Heat shock protein 21, chloroplastic (HSP21), Arabidopsis thaliana

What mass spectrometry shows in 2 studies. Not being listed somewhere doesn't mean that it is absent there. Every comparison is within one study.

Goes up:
Cvi-0 vs Col-0, imbibed seeds, polysomal fraction, in seeds of Arabidopsis thaliana accession Cvi-0 vs seeds of Arabidopsis thaliana accession Col-0: quantified only in Cvi IM poly (n=3)
heat acclimation (37 °C, 4.5 h) vs control 22 °C, wild type, in wild-type Arabidopsis thaliana seedlings: 19-fold (n=3)
heat acclimation (37 °C, 4.5 h) vs control 22 °C, rof1 rof2 double mutant, in rof1 rof2 double mutant Arabidopsis thaliana seedlings: quantified only in double heat (n=3)